Title: UPF1 (UPF1 RNA helicase and ATPase), Gallus gallus

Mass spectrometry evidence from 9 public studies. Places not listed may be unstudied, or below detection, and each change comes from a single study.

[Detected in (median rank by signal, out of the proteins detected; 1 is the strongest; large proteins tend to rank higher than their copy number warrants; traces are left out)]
• bursa of Fabricius (Gallus gallus with Reticuloendotheliosis virus)	#61 of 5600 (1 study)
• DT40 cells	#94 of 5100 (2 studies, 55 to 130)
• midbrain	#650 of 5800 (1 study)
• brain	#960 of 6300 (1 study)
• chondrogenic micromass culture	#1100 of 5900 (1 study)
• embryonic fibroblasts	#850 of 2300 (1 study)
• liver	#2100 of 5300 (1 study)

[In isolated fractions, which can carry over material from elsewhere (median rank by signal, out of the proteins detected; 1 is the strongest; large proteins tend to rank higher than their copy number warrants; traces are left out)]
• DT40 cells, chromatin	#340 of 4200 (1 study)

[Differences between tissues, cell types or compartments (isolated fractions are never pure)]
• migrasomes (trypsin) vs cell body, in Gallus gallus embryo cells: 1.3× lower (n=2)